== ZMO0778, Acriflavin resistance protein in Zymomonas mobilis ==

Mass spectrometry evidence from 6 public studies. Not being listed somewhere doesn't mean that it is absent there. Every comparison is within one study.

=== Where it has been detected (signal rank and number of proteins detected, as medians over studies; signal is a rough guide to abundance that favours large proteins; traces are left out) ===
* cultured cells | #700 of 1500 (6 studies, 640 to 870)

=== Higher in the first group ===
* extracellular fraction (culture supernatant) of Zymomonas mobilis ZM4 expressing Caulobacter crescentus glycosyl hydrolase GH3 | cellobiose-adapted growth vs glucose growth | 2.5-fold (n=3)

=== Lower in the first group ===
* Zymomonas mobilis ZM4 cultures grown anaerobically | 50% hydrolysate vs minimal medium | 1.5-fold (n=3)
* Zymomonas mobilis ZM4 cultures grown anaerobically | 100% hydrolysate vs minimal medium | 2.5-fold (n=3)